# Polar metabolites in the hypothalamus of chow-fed male C57BL/6J mice

Hypothalamus was dissected from male C57BL/6J mice kept on standard chow for six weeks, as the control group of a study on diet, gut microbes and brain insulin signalling. Tissue extracts were profiled by targeted HILIC LC-MS in positive mode, covering amino acids, acylcarnitines, nucleosides, neurotransmitters and related small molecules.

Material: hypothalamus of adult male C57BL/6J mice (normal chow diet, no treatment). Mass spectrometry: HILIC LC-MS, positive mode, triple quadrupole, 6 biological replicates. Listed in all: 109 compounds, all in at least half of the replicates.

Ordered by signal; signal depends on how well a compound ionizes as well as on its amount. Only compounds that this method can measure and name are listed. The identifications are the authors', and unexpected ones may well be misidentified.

rank	name
1	Adenosine
2	Nicotinamide
3	Glycerophosphocholine
4	Creatine
5	CAR 2:0
6	Hypoxanthine
7	Betaine
8	Carnitine
9	Spermidine
10	Pipecolic acid
11	Cytosine
12	Lysine
13	Proline
14	Taurine
15	Histidine
16	Choline
17	1-Methylhistamine
18	5'-Methylthioadenosine
19	GABA
20	CAR 3:0;DC or CAR 4:0;OH
21	CAR 4:0
22	Sarcosine
23	CAR DC 3:0;Me
24	Leucine
25	Mevalonic acid
26	Picolinic acid
27	Isoleucine
28	Citrulline
29	Dimethylglycine
30	CAR 14:0
31	Guanine
32	SDMA
33	Glutamic acid
34	CAR 5:0
35	Phenylalanine
36	CAR 3:0
37	ADMA
38	Tyrosine
39	Phosphoethanolamine
40	Valine
41	Hydroxyproline
42	S-Adenosylhomocysteine
43	NMMA
44	Gamma-butyrobetaine
45	Serotonin
46	Creatinine
47	5-Hydroxytryptophan
48	CAR 18:1
49	Thiamine
50	Aspartic acid
51	Ornithine
52	Acetylcholine
53	Adenine
54	CAR 12:0
55	Methionine
56	CAR 16:0
57	CAR 6:0
58	Guanidinoacetic acid
59	Xanthosine
60	beta-Alanine
61	Phosphocholine
62	Carnosine
63	Thymine
64	Putrescine
65	2'-Deoxycytidine
66	Alanine
67	CAR 14:1
68	CAR 18:0
69	CAR 5:0;DC
70	CAR 16:0;OH
71	CAR 18:1;OH
72	Tryptophan
73	CAR 5:1
74	Asparagine
75	Serine
76	N-Carbamoyl-beta-alanine
77	CAR 20:0
78	Tyramine
79	CAR 20:4
80	Glycine
81	Methionine sulfoxide
82	CAR 10:0
83	CAR 14:2
84	cAMP
85	5-Methoxytryptophol
86	CAR 12:1
87	CAR 7:0
88	Argininosuccinic acid
89	Kynurenic acid
90	5-Hydroxyindoleacetic acid
91	5-Hydroxytryptophol
92	CAR 8:0
93	CAR 18:2
94	Epinephrine
95	N-Acetylserotonin
96	CAR 9:0
97	DOPA
98	CAR 22:6
99	Indole-3-acetic acid
100	Dopamine
101	Thymidine
102	Spermine
103	Triiodothyronine
104	CAR 10:2
105	Anthranilic acid
106	Homocysteine
107	Thyroxine
108	Kynurenine
109	N-Methyltryptamine

Adenosine, nicotinamide, glycerophosphocholine, creatine, acetylcarnitine, hypoxanthine and betaine give the largest peaks. Adenosine and hypoxanthine can build up after death as ATP breaks down, so their levels depend partly on how fast tissue was frozen. Peak areas depend on how well each compound ionizes, so ranks do not compare true concentrations between compounds; for example, glutamate ranks far lower than its known brain content.